Alpha-1-syntrophin (Snta1) in Rattus norvegicus

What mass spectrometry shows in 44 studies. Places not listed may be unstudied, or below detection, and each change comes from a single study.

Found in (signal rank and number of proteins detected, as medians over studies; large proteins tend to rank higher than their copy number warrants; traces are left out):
skeletal muscle  no. 460 of 3400 (1 study)
tibialis anterior muscle  no. 220 of 640 (1 study)
right ventricle  no. 660 of 5300 (1 study)
plantaris muscle  no. 320 of 1100 (1 study)
left ventricle  no. 730 of 5400 (1 study)
heart  no. 650 of 4200 (9 studies, middle half 610 to 700)
atrial cardiomyocytes  no. 890 of 4400 (1 study)
right atrium  no. 1000 of 5700 (1 study)
heart left ventricle  no. 820 of 3300 (4 studies, 470 to 1000)
left atrium  no. 1100 of 5600 (1 study)
spinal cord  no. 1400 of 6700 (2 studies, 870 to 1800)
cardiomyocytes  no. 1500 of 4700 (2 studies, 900 to 2000)
trigeminal ganglion  no. 1500 of 4800 (1 study)
cerebellar white matter  no. 1500 of 4900 (1 study)
kidney  no. 2200 of 7300 (3 studies, 2000 to 3200)
hippocampus  no. 1800 of 4600 (8 studies, middle half 1600 to 1900)
glomerulus  no. 2300 of 6200 (1 study)
cerebellum molecular layer  no. 2200 of 5100 (1 study)
brain  no. 2400 of 6100 (2 studies, 2300 to 2500)
bone marrow mesenchymal stromal cells  no. 2700 of 7300 (1 study)
medial amygdala  no. 2200 of 4500 (1 study)
kidney tubules  no. 2900 of 5900 (1 study)
liver  no. 3100 of 5900 (2 studies, 2200 to 4000)
frontal cortex  no. 3200 of 5800 (2 studies, 2000 to 4400)
neurointermediate lobe of pituitary  no. 4600 of 7800 (1 study)
lung  no. 4500 of 7600 (2 studies, 3300 to 5800)

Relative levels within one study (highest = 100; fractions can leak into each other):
right ventricle 100, left ventricle 86, left atrium 46, right atrium 38
skeletal muscle 100, kidney 17, lung 7

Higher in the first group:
3 days of differentiation vs undifferentiated myoblasts — membrane-enriched fraction of rat L6 myoblast cell line differentiated into myotubes — 1.5-fold (n=3)
7-day myotubes vs undifferentiated myoblasts — membrane-enriched fraction of rat L6 myoblast cell line differentiated into myotubes — 2.6-fold (n=3)

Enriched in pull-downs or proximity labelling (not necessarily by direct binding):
AKAP2 immunoprecipitation vs control IgG — anti-AKAP2 immunoprecipitations from primary rat cardiac fibroblasts — quantified only in AKAP2 IP (n=3)

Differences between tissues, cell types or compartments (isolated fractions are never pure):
left atrium vs left ventricle — heart tissue of rats — 1.9-fold lower (n=3)
lung vs kidney — Rattus norvegicus — 2.7-fold lower (n=4)
right atrium vs right ventricle — heart tissue of rats — 2.2-fold lower (n=3)
leg muscle vs kidney — Rattus norvegicus — 6.6-fold higher (n=4)